**Tc00.1047053509877.40 Ankyrin/TPR repeat protein in Trypanosoma cruzi**

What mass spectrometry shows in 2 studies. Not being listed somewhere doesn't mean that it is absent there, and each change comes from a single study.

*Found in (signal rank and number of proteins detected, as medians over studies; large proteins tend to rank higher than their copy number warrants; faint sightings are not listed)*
epimastigotes — no. 750 of 7500 (1 study)
amastigotes — no. 920 of 4700 (1 study)
cultured cells — no. 830 of 1900 (1 study)
cultured cells — no. 860 of 1900 (1 study)
trypomastigotes — no. 1300 of 3400 (1 study)